LOC100194360 – S-adenosylmethionine synthase, Zea mays

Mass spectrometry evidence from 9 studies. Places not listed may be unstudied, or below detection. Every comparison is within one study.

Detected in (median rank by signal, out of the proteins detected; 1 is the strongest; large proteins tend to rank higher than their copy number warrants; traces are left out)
root (Zea mays with Herbaspirillum seropedicae): rank 32 of 1000 (1 study)
root: rank 150 of 1600 (4 studies, 120 to 730)
callus: rank 270 of 1400 (1 study)
leaf: rank 480 of 1400 (2 studies, 270 to 690)
embryo: rank 800 of 1700 (1 study)

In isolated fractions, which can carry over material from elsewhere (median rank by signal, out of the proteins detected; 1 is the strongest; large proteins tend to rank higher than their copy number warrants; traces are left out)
leaf, depleted of abundant proteins: rank 460 of 2100 (1 study)

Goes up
callus induced from immature embryo (one month) vs immature embryo, in callus induced in culture from immature zygotic embryos of maize Tuxpeño VS-535 vs immature zygotic embryos of maize Tuxpeño VS-535: 3.5-fold (n=3)
callus induced from mature embryo (one month) vs mature embryo, in callus induced in culture from mature zygotic embryos of maize Tuxpeño VS-535 vs mature zygotic embryos of maize Tuxpeño VS-535: quantified only in Callus from mature (n=3)

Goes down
mature embryo vs immature embryo, in mature zygotic embryos of maize Tuxpeño VS-535 vs immature zygotic embryos of maize Tuxpeño VS-535: quantified only in Immature embryo (n=3)
water stress vs well-watered, in leaves of drought-sensitive popcorn inbred line L61 (Zea mays var. everta): quantified only in sensitive irrigated (n=3)
drought (10 days) vs well-watered, in inbred B73, in RuBisCO-depleted leaf extracts of maize inbred B73: 6.7-fold (n=3)
drought (40% field capacity) vs ambient moisture (80% field capacity), both with autoclaved inoculum, in roots of greenhouse-grown maize plants inoculated with Andropogon virginicus soil rhizobiota: 2.2-fold (n=3)